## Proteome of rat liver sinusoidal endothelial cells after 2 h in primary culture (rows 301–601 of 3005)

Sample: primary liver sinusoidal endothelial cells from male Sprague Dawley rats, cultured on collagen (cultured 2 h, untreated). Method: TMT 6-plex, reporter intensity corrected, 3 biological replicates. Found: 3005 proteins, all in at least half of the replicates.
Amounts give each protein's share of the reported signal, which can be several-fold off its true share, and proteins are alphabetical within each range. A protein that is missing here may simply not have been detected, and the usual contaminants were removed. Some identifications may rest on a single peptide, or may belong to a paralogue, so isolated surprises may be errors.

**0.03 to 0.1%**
- Acadl
- Aco1
- Actr2
- Add1
- Add3
- Adh5
- Adk
- Ak2
- Akap12
- Akap2
- Akr1b8
- Aldh3a2
- Anxa4
- Anxa7
- Ap2s1
- Arcn1
- Arhgap1
- Arhgdib
- Arhgef7
- Arpc1b
- Arpc3
- Arpc4
- Arpc5
- Atic
- Atl3
- Atp5f1c
- Atp5pd
- Atp6v1a
- Blvrb
- Capns1
- Capza1
- Capza2
- Cast
- Cavin1
- Cbr1
- Cct2
- Cct3
- Cct4
- Cct6a
- Cct7
- Cd2ap
- Cd47
- Cdc42bpb
- Ces1f
- Ckap4
- Clic2
- Comt
- Copb1
- Copb2
- Copg1
- Coro1b
- Coro7
- Cox4i1
- Cox6b1
- Crk
- Cse1l
- Csrp1
- Cstb
- Ctnnd1
- Ctsa
- Ctsh
- Cyb5r3
- Cycs
- Cyp2c11
- Cyp4b1
- Dbnl
- Dctn1
- Dctn2
- Ddost
- Ddx1
- Ddx39b
- Dhx9
- Dld
- Dlst
- Dnajc13
- Dpp3
- Eef1b2
- Eif3a
- Eif4g1
- Eif4h
- Eif5a
- Eprs
- Erap1
- Erlin2
- Erp29
- Erp44
- Etfa
- Etfb
- Etfdh
- Fabp1
- Fabp4
- Fabp5
- Fh
- Fscn1
- Fubp1
- Fuca1
- Fus
- G6pdx
- Gbp2
- Gdi1
- Ggt5
- Glod4
- Gmfb
- Gmfg
- Gnaq
- Gnas
- Gnb1
- Gnb2
- Gnb4
- Gns
- Gpx1
- Grn
- Gsta6
- Gsto1
- H1-0
- H1-1
- H1-5
- H2afx
- Hadh
- Hadhb
- Hdgf
- Hdlbp
- Hexb
- Hist2h3c2
- Hk1
- Hnrnpa1
- Hnrnph1
- Hp1bp3
- Hsd11b1
- Hsd17b4
- Hspe1
- Iah1
- Ifi30
- Ifit3
- Immt
- Ipo5
- Lamp1
- Lamp2
- Ldhb
- Lgmn
- Lims1
- Lipa
- Lman1
- Lman2
- Lmnb2
- LOC100912618
- LOC498555
- LOC681410
- LOC685067
- Lpp
- Lrrc59
- Lyn
- Macroh2a1
- Manf
- Mapk1
- Mapre1
- Marcks
- Mif
- Msr1
- Mt-co2
- Mvp
- Naglu
- Nans
- Nckap1
- Ndufa4
- Nherf2
- Niban2
- Nme2
- Nono
- Nos3
- Npc2
- Npl
- Nsf
- Numa1
- Ogdh
- Otc
- P02761 (Major urinary protein)
- P16391 (RT1 class I histocompatibility antigen, AA alpha chain)
- Pa2g4
- Pak2
- Parva
- Pcbp2
- Pdlim5
- Pfkl
- Pgam1
- Pgm5
- Pgrmc1
- Phb1
- Phb2
- Plbd1
- Plbd2
- Plcd1
- Por
- Ppa1
- Ppid
- Ppp2cb
- Prdx2
- Prkcsh
- Psma1
- Psma3
- Psma4
- Psma5
- Psma6
- Psma7
- Psmc2
- Psmd1
- Psmd2
- Psme2
- Ptbp1
- Ptges3
- Ptma
- Pura
- Pxn
- Pygb
- Rab10
- Rab14
- Rab1b
- Rab2a
- Rab6a
- Rai14
- Rbbp4
- Rbm14
- Rbmx
- Rbp1
- Rdx
- Rhog
- Rpl11
- Rpl13
- Rpl23
- Rpl23a
- Rpl24
- Rpl3
- Rpl4
- Rpl5
- Rpl6
- Rpl7
- Rpl7a
- Rpl9
- Rpn2
- Rps10
- Rps11
- Rps12
- Rps13
- Rps18
- Rps19
- Rps25
- Rps4x
- Rps5
- Rps6
- Rps7
- Rps8
- Rps9
- Rpsa
- Scarb2
- Scp2
- Sdha
- Sdhb
- Septin4
- Serbp1
- Set
- Sh3gl1
- Sh3glb1
- Siae
- Slc25a12
- Slc25a4
- Slk
- Smap2
- Snd1
- Snrpd2
- Snx1
- Snx9
- Sod1
- Sod2
- Sorbs3
- Spag9
- Sqor
- Ssb
- St13
- Stat1
- Suclg2
- Sypl1
- Tardbp
- Tcp1
- Tmed10
- Tmod3
- Tmpo
- Tns1
- Tpt1
- Tst
- Ube2n
- Upp1
- Uqcrc2
- Vps26a
- Vps29
- Wars1
- Xpnpep1
- Xpo1
- Yars1
- Yes1
- Ywhab
- Zyx